## Uncharacterized protein (CFC21_008651), Triticum aestivum

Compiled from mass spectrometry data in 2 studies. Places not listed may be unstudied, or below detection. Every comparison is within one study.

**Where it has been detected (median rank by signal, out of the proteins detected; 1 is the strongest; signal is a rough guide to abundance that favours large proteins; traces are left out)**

• sourdough (microbial community with Triticum aestivum) — no. 140 of 2500 (1 study)
• wheat flour — no. 170 of 1900 (1 study)
• sourdough bread (microbial community with Triticum aestivum) — no. 180 of 1800 (1 study)
• yeast bread (Triticum aestivum with Saccharomyces cerevisiae) — no. 160 of 1400 (1 study)

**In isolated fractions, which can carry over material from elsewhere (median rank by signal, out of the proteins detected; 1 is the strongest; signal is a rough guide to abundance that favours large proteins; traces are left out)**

• grain, chloroform-methanol extract — no. 17 of 140 (1 study)